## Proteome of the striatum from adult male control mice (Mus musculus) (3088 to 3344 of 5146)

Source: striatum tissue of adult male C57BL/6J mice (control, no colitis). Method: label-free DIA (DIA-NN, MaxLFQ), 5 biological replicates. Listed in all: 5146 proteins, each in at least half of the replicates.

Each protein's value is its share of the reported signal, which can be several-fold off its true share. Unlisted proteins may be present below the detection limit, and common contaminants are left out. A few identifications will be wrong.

3088. Mast4 – Microtubule-associated serine/threonine-protein kinase 4 | 20 ppm
3089. Tfb1m – Dimethyladenosine transferase 1, mitochondrial | 20 ppm
3090. Glb1 – Beta-galactosidase | 20 ppm
3091. Dock9 – Dedicator of cytokinesis protein 9 | 20 ppm
3092. Lmnb1 – Lamin-B1 | 20 ppm
3093. Slc5a7 – High affinity choline transporter 1 | 20 ppm
3094. Atg13 – Autophagy-related protein 13 | 20 ppm
3095. Naa30 – N-alpha-acetyltransferase 30 | 20 ppm
3096. Bbs1 – BBSome complex member BBS1 | 20 ppm
3097. Vps39 – Vam6/Vps39-like protein | 20 ppm
3098. Irs2 – Insulin receptor substrate 2 | 20 ppm
3099. Strada – STE20-related kinase adapter protein alpha | 20 ppm
3100. Pcdh7 – Protocadherin 7 | 20 ppm
3101. Pdzd8 – PDZ domain-containing protein 8 | 20 ppm
3102. Rnf181 – E3 ubiquitin-protein ligase RNF181 | 20 ppm
3103. Irf3 – Interferon regulatory factor 3 | 20 ppm
3104. Ddx21 – Nucleolar RNA helicase 2 | 20 ppm
3105. Ptpn1 – Tyrosine-protein phosphatase non-receptor type 1 | 20 ppm
3106. Rrp1 – Ribosomal RNA processing protein 1 homolog A | 20 ppm
3107. Dnajb12 – DnaJ homolog subfamily B member 12 | 20 ppm
3108. Tamm41 – Phosphatidate cytidylyltransferase, mitochondrial | 20 ppm
3109. Fryl – FRY-like transcription coactivator | 20 ppm
3110. Wars2 – Tryptophan--tRNA ligase, mitochondrial | 20 ppm
3111. Q9D9H8 – Mitochondrial protein C2orf69 homolog | 20 ppm
3112. Acan – Aggrecan core protein | 20 ppm
3113. Nucb1 – Nucleobindin-1 | 20 ppm
3114. Nptx1 – Neuronal pentraxin-1 | 20 ppm, found in 3 of 5
3115. Dlgap2 – Disks large-associated protein 2 | 20 ppm
3116. Polr2a – DNA-directed RNA polymerase II subunit RPB1 | 20 ppm
3117. Pcyox1l – Prenylcysteine oxidase 1-like | 20 ppm
3118. Tusc3 – Dolichyl-diphosphooligosaccharide--protein glycosyltransferase subunit TUSC3 | 19 ppm
3119. Chd3 – Chromodomain helicase DNA-binding protein 3 | 19 ppm
3120. Tns1 – Tensin-1 | 19 ppm
3121. Nup98 – Nuclear pore complex protein Nup98-Nup96 | 19 ppm
3122. Sema7a – Semaphorin-7A | 19 ppm
3123. Smarcd1 – SWI/SNF-related matrix-associated actin-dependent regulator of chromatin subfamily D member 1 | 19 ppm
3124. Abtb3 – Ankyrin repeat- and BTB/POZ domain-containing protein 3 | 19 ppm
3125. Atp5mf – ATP synthase F(0) complex subunit f, mitochondrial | 19 ppm
3126. Scaf8 – SR-related and CTD-associated factor 8 | 19 ppm
3127. Ube4a – Ubiquitin conjugation factor E4 A | 19 ppm
3128. Hdhd5 – Haloacid dehalogenase-like hydrolase domain-containing 5 | 19 ppm
3129. Sars2 – Serine--tRNA ligase, mitochondrial | 19 ppm
3130. Tom1l1 – TOM1-like protein 1 | 19 ppm
3131. Gab1 – GRB2-associated-binding protein 1 | 19 ppm
3132. Nkiras2 – NF-kappa-B inhibitor-interacting Ras-like protein 2 | 19 ppm
3133. Ndufs4 – NADH dehydrogenase [ubiquinone] iron-sulfur protein 4, mitochondrial | 19 ppm
3134. Cluap1 – Clusterin-associated protein 1 | 19 ppm
3135. Casp3 – Caspase-3 | 19 ppm
3136. Gpkow – G-patch domain and KOW motifs-containing protein | 19 ppm
3137. Tsc22d4 – TSC22 domain family protein 4 | 19 ppm
3138. Brox – BRO1 domain-containing protein BROX | 19 ppm
3139. Gdap2 – Ganglioside-induced differentiation-associated protein 2 | 19 ppm
3140. Nab2 – NGFI-A-binding protein 2 | 19 ppm
3141. Smg6 – Telomerase-binding protein EST1A | 19 ppm
3142. Cpsf3 – Cleavage and polyadenylation specificity factor subunit 3 | 19 ppm
3143. Dcaf8 – DDB1- and CUL4-associated factor 8 | 19 ppm
3144. Glmn – Glomulin | 19 ppm
3145. Sergef – Secretion-regulating guanine nucleotide exchange factor | 19 ppm
3146. Clptm1 – Putative lipid scramblase CLPTM1 | 19 ppm
3147. Ythdf3 – YTH domain-containing family protein 3 | 19 ppm
3148. Nptxr – Neuronal pentraxin receptor | 19 ppm
3149. Zc3h4 – Zinc finger CCCH domain-containing protein 4 | 19 ppm
3150. Phactr3 – Phosphatase and actin regulator 3 | 19 ppm
3151. Birc6 – Dual E2 ubiquitin-conjugating enzyme/E3 ubiquitin-protein ligase BIRC6 | 19 ppm
3152. Tsc22d1 – TSC22 domain family protein 1 | 19 ppm
3153. Sf3a3 – Splicing factor 3A subunit 3 | 19 ppm
3154. Cnot7 – CCR4-NOT transcription complex subunit 7 | 19 ppm
3155. Phb1 – Prohibitin 1 | 19 ppm
3156. Rpn2 – Dolichyl-diphosphooligosaccharide--protein glycosyltransferase subunit 2 | 19 ppm
3157. Mb21d2 – Nucleotidyltransferase MB21D2 | 19 ppm
3158. Borcs6 – BLOC-1-related complex subunit 6 | 19 ppm
3159. Cracd – Capping protein-inhibiting regulator of actin dynamics | 19 ppm
3160. Inpp5f – Phosphatidylinositide phosphatase SAC2 | 19 ppm
3161. Fmr1 – Fragile X messenger ribonucleoprotein 1 | 19 ppm
3162. Rela – Transcription factor p65 | 19 ppm
3163. Rab27b – Ras-related protein Rab-27B | 19 ppm
3164. Nufip2 – FMR1-interacting protein NUFIP2 | 19 ppm
3165. Gcat – 2-amino-3-ketobutyrate coenzyme A ligase, mitochondrial | 19 ppm
3166. Lpcat4 – Lysophospholipid acyltransferase LPCAT4 | 19 ppm
3167. Nup155 – Nuclear pore complex protein Nup155 | 19 ppm
3168. Mmab – Corrinoid adenosyltransferase MMAB | 19 ppm
3169. Brd3 – Bromodomain-containing protein 3 | 19 ppm
3170. Smarcal1 – SWI/SNF-related matrix-associated actin-dependent regulator of chromatin subfamily A-like protein 1 | 19 ppm
3171. Aktip – AKT-interacting protein | 19 ppm
3172. Raph1 – Ras association (RalGDS/AF-6) and pleckstrin homology domains 1 | 19 ppm
3173. Nlgn1 – Neuroligin-1 | 19 ppm
3174. Fam131b – Protein FAM131B | 19 ppm
3175. Shc2 – SHC-transforming protein 2 | 19 ppm
3176. Focad – Focadhesin | 19 ppm
3177. Snrpb – Small nuclear ribonucleoprotein-associated protein B | 19 ppm
3178. Mbd2 – Methyl-CpG-binding domain protein 2 | 19 ppm
3179. Wnk3 – Serine/threonine-protein kinase WNK3 | 19 ppm
3180. Flii – Protein flightless-1 homolog | 19 ppm
3181. Dnajc27 – DnaJ homolog subfamily C member 27 | 19 ppm
3182. Cntnap4 – Contactin-associated protein-like 4 | 19 ppm
3183. Amdhd2 – N-acetylglucosamine-6-phosphate deacetylase | 19 ppm
3184. Rps6ka4 – Ribosomal protein S6 kinase alpha-4 | 18 ppm
3185. Agrn – Agrin | 18 ppm
3186. Gfpt1 – Glutamine--fructose-6-phosphate aminotransferase [isomerizing] 1 | 18 ppm
3187. Syt17 – Synaptotagmin-17 | 18 ppm
3188. Thg1l – Probable tRNA(His) guanylyltransferase | 18 ppm
3189. Luc7l2 – Putative RNA-binding protein Luc7-like 2 | 18 ppm
3190. Ica1l – Islet cell autoantigen 1-like protein | 18 ppm
3191. Fam177a1 – Protein FAM177A1 | 18 ppm
3192. Ppp1r2 – Protein phosphatase inhibitor 2 | 18 ppm
3193. Fam120b – Constitutive coactivator of peroxisome proliferator-activated receptor gamma | 18 ppm
3194. Xpnpep3 – Xaa-Pro aminopeptidase 3 | 18 ppm
3195. Fer – Tyrosine-protein kinase Fer | 18 ppm
3196. Cherp – Calcium homeostasis endoplasmic reticulum protein | 18 ppm
3197. Ubac1 – Ubiquitin-associated domain-containing protein 1 | 18 ppm
3198. Rngtt – mRNA-capping enzyme | 18 ppm
3199. Itsn2 – Intersectin-2 | 18 ppm
3200. Engase – Cytosolic endo-beta-N-acetylglucosaminidase | 18 ppm
3201. Dennd5b – DENN domain-containing protein 5B | 18 ppm
3202. Pex6 – Peroxisomal ATPase PEX6 | 18 ppm
3203. Grk6 – G protein-coupled receptor kinase 6 | 18 ppm
3204. Rbm17 – Splicing factor 45 | 18 ppm
3205. Actl6a – Actin-like protein 6A | 18 ppm
3206. Stx17 – Syntaxin-17 | 18 ppm
3207. Samd14 – Sterile alpha motif domain-containing protein 14 | 18 ppm
3208. Ube2g1 – Ubiquitin-conjugating enzyme E2 G1 | 18 ppm
3209. Cwc27 – Spliceosome-associated protein CWC27 homolog | 18 ppm
3210. Ogfrl1 – Opioid growth factor receptor-like protein 1 | 18 ppm
3211. Ptprn2 – Receptor-type tyrosine-protein phosphatase N2 | 18 ppm
3212. Thyn1 – Thymocyte nuclear protein 1 | 18 ppm
3213. Lman2l – VIP36-like protein | 18 ppm
3214. Dad1 – Dolichyl-diphosphooligosaccharide--protein glycosyltransferase subunit DAD1 | 18 ppm
3215. Sos2 – Son of sevenless homolog 2 | 18 ppm
3216. Ssbp1 – Single-stranded DNA-binding protein, mitochondrial | 18 ppm
3217. Slc4a10 – Sodium-driven chloride bicarbonate exchanger | 18 ppm
3218. Fez1 – Fasciculation and elongation protein zeta-1 | 18 ppm
3219. Mtarc2 – Mitochondrial amidoxime reducing component 2 | 18 ppm
3220. Cspg4 – Chondroitin sulfate proteoglycan 4 | 18 ppm
3221. Cxxc1 – CXXC-type zinc finger protein 1 | 18 ppm
3222. Tp53rkb – EKC/KEOPS complex subunit Tp53rkb | 18 ppm
3223. Cdkn2aip – CDKN2A-interacting protein | 18 ppm
3224. Pik3ca – Phosphatidylinositol 4,5-bisphosphate 3-kinase catalytic subunit alpha isoform | 18 ppm
3225. Scfd2 – Sec1 family domain-containing protein 2 | 18 ppm
3226. Pde1c – Dual specificity calcium/calmodulin-dependent 3',5'-cyclic nucleotide phosphodiesterase 1C | 18 ppm
3227. Tyw5 – tRNA wybutosine-synthesizing protein 5 | 18 ppm
3228. Setd1a – Histone-lysine N-methyltransferase SETD1A | 18 ppm
3229. Cnot2 – CCR4-NOT transcription complex subunit 2 | 18 ppm
3230. Dph5 – Diphthine methyl ester synthase | 18 ppm
3231. N4bp1 – NEDD4-binding protein 1 | 18 ppm
3232. Naa20 – N-alpha-acetyltransferase 20 | 18 ppm
3233. Bbs7 – BBSome complex member BBS7 | 18 ppm
3234. Cacnb3 – Voltage-dependent L-type calcium channel subunit beta-3 | 18 ppm
3235. Guk1 – Guanylate kinase | 18 ppm
3236. Ehbp1 – EH domain-binding protein 1 | 18 ppm
3237. Gfm2 – Ribosome-releasing factor 2, mitochondrial | 18 ppm
3238. Pnpt1 – Polyribonucleotide nucleotidyltransferase 1, mitochondrial | 18 ppm
3239. Trip10 – Cdc42-interacting protein 4 | 18 ppm
3240. Gla – Alpha-galactosidase A | 18 ppm
3241. F13a1 – Coagulation factor XIII A chain | 18 ppm
3242. Osgep – tRNA N6-adenosine threonylcarbamoyltransferase | 18 ppm
3243. Gspt1 – Eukaryotic peptide chain release factor GTP-binding subunit ERF3A | 18 ppm
3244. Rpa1 – Replication protein A 70 kDa DNA-binding subunit | 18 ppm
3245. Scamp1 – Secretory carrier-associated membrane protein 1 | 18 ppm
3246. Lrp11 – Low-density lipoprotein receptor-related protein 11 | 18 ppm
3247. Rgs3 – Regulator of G-protein signaling 3 | 18 ppm
3248. Inpp5j – Phosphatidylinositol 4,5-bisphosphate 5-phosphatase A | 18 ppm
3249. Ccdc85a – Coiled-coil domain-containing protein 85A | 18 ppm
3250. Spg21 – Maspardin | 18 ppm
3251. Myo1d – Unconventional myosin-Id | 18 ppm
3252. Cstf3 – Cleavage stimulation factor subunit 3 | 18 ppm
3253. Ctr9 – RNA polymerase-associated protein CTR9 homolog | 18 ppm
3254. Anapc1 – Anaphase-promoting complex subunit 1 | 18 ppm
3255. Smpd3 – Sphingomyelin phosphodiesterase 3 | 18 ppm
3256. Crnkl1 – Crooked neck-like protein 1 | 18 ppm
3257. Mogs – Mannosyl-oligosaccharide glucosidase | 18 ppm
3258. Chd8 – Chromodomain-helicase-DNA-binding protein 8 | 18 ppm
3259. Egln1 – Egl nine homolog 1 | 18 ppm
3260. Rps6ka1 – Ribosomal protein S6 kinase alpha-1 | 17 ppm
3261. Phactr2 – Phosphatase and actin regulator | 17 ppm
3262. Bola1 – BolA-like protein 1 | 17 ppm
3263. Mipep – Mitochondrial intermediate peptidase | 17 ppm
3264. Pdcd4 – Programmed cell death protein 4 | 17 ppm
3265. Amacr – Alpha-methylacyl-CoA racemase | 17 ppm
3266. Btf3l4 – Transcription factor BTF3 homolog 4 | 17 ppm
3267. Thoc3 – THO complex subunit 3 | 17 ppm
3268. Pals1 – Protein PALS1 | 17 ppm
3269. Toe1 – Target of EGR1 protein 1 | 17 ppm
3270. Mtpap – Poly(A) RNA polymerase, mitochondrial | 17 ppm
3271. Eif2b2 – Translation initiation factor eIF2B subunit beta | 17 ppm
3272. Cops7b – COP9 signalosome complex subunit 7b | 17 ppm
3273. Gpalpp1 – GPALPP motifs-containing protein 1 | 17 ppm
3274. Hecw2 – E3 ubiquitin-protein ligase HECW2 | 17 ppm
3275. Zc3h11a – Zinc finger CCCH domain-containing protein 11A | 17 ppm
3276. Tstd3 – Thiosulfate sulfurtransferase/rhodanese-like domain-containing protein 3 | 17 ppm
3277. Zpr1 – Zinc finger protein ZPR1 | 17 ppm
3278. Tbcc – Tubulin-specific chaperone C | 17 ppm
3279. Ube2j1 – Ubiquitin-conjugating enzyme E2 J1 | 17 ppm
3280. Tcaf1 – TRPM8 channel-associated factor 1 | 17 ppm
3281. Msh2 – DNA mismatch repair protein Msh2 | 17 ppm
3282. Gpld1 – Phosphatidylinositol-glycan-specific phospholipase D | 17 ppm
3283. Igbp1 – Immunoglobulin-binding protein 1 | 17 ppm
3284. Dcp1a – mRNA-decapping enzyme 1A | 17 ppm
3285. Arl15 – ADP-ribosylation factor-like protein 15 | 17 ppm
3286. Hebp1 – Heme-binding protein 1 | 17 ppm
3287. Ophn1 – Oligophrenin-1 | 17 ppm
3288. Gtf3c4 – General transcription factor 3C polypeptide 4 | 17 ppm
3289. Ntrk3 – NT-3 growth factor receptor | 17 ppm
3290. Gigyf1 – GRB10-interacting GYF protein 1 | 17 ppm
3291. Wipf2 – WAS/WASL-interacting protein family member 2 | 17 ppm
3292. Stambp – STAM-binding protein | 17 ppm
3293. Golph3l – Golgi phosphoprotein 3-like | 17 ppm
3294. Extl2 – Exostosin-like 2 | 17 ppm
3295. Cpeb3 – Cytoplasmic polyadenylation element-binding protein 3 | 17 ppm
3296. Nova2 – RNA-binding protein Nova-2 | 17 ppm
3297. Ift25 – Intraflagellar transport protein 25 homolog | 17 ppm
3298. Dnah8 – Dynein axonemal heavy chain 8 | 17 ppm
3299. Uck1 – Uridine-cytidine kinase 1 | 17 ppm
3300. Gpn1 – GPN-loop GTPase 1 | 17 ppm
3301. Osbp2 – Oxysterol-binding protein 2 | 17 ppm
3302. Memo1 – Protein MEMO1 | 17 ppm
3303. Sytl2 – Synaptotagmin-like protein 2 | 17 ppm
3304. Eif2b1 – Translation initiation factor eIF2B subunit alpha | 17 ppm
3305. Phax – Phosphorylated adapter RNA export protein | 17 ppm
3306. Zzef1 – Zinc finger ZZ-type and EF-hand domain-containing protein 1 | 17 ppm
3307. Pank2 – Pantothenate kinase 2, mitochondrial | 17 ppm
3308. Pus1 – Pseudouridylate synthase 1 homolog | 17 ppm
3309. Syap1 – Synapse-associated protein 1 | 17 ppm
3310. Akt1 – RAC-alpha serine/threonine-protein kinase | 17 ppm
3311. Washc2 – WASH complex subunit 2 | 17 ppm
3312. Nup188 – Nucleoporin NUP188 | 17 ppm
3313. Acad10 – Acyl-CoA dehydrogenase family member 10 | 17 ppm
3314. Map3k4 – Mitogen-activated protein kinase kinase kinase 4 | 17 ppm
3315. Smurf1 – E3 ubiquitin-protein ligase SMURF1 | 17 ppm
3316. Hgh1 – Protein HGH1 homolog | 17 ppm
3317. Ttc4 – Tetratricopeptide repeat protein 4 | 17 ppm
3318. Ptpmt1 – Phosphatidylglycerophosphatase and protein-tyrosine phosphatase 1 | 17 ppm
3319. Scaper – S phase cyclin A-associated protein in the ER | 17 ppm
3320. Scyl1 – N-terminal kinase-like protein | 17 ppm
3321. Rimoc1 – RAB7A-interacting MON1-CCZ1 complex subunit 1 | 17 ppm
3322. Ubp1 – Upstream-binding protein 1 | 17 ppm
3323. Tra2a – Transformer-2 protein homolog alpha | 17 ppm
3324. Cul9 – Cullin-9 | 17 ppm
3325. Bloc1s3 – Biogenesis of lysosome-related organelles complex 1 subunit 3 | 17 ppm
3326. Anapc2 – Anaphase-promoting complex subunit 2 | 17 ppm
3327. Cds2 – Phosphatidate cytidylyltransferase 2 | 17 ppm
3328. Ech1 – Delta(3,5)-Delta(2,4)-dienoyl-CoA isomerase, mitochondrial | 17 ppm
3329. Ubqln1 – Ubiquilin-1 | 17 ppm
3330. Plrg1 – Pleiotropic regulator 1 | 17 ppm
3331. Rragd – Ras-related GTP-binding protein D | 17 ppm
3332. Anxa4 – Annexin A4 | 17 ppm
3333. Kcnab1 – Voltage-gated potassium channel subunit beta-1 | 17 ppm
3334. Sphk2 – Sphingosine kinase 2 | 17 ppm
3335. Ercc4 – DNA repair endonuclease XPF | 17 ppm
3336. Gtf2b – Transcription initiation factor IIB | 17 ppm
3337. Ccny – Cyclin-Y | 17 ppm
3338. Stx6 – Syntaxin-6 | 17 ppm
3339. Nwd2 – NACHT and WD repeat domain-containing protein 2 | 17 ppm
3340. Fbxo7 – F-box only protein 7 | 17 ppm
3341. Trp53i11 – Tumor protein p53-inducible protein 11 | 17 ppm
3342. Sh3bp1 – SH3 domain-binding protein 1 | 17 ppm
3343. Ferry3 – FERRY endosomal RAB5 effector complex subunit 3 | 17 ppm
3344. Mtif2 – Translation initiation factor IF-2, mitochondrial | 17 ppm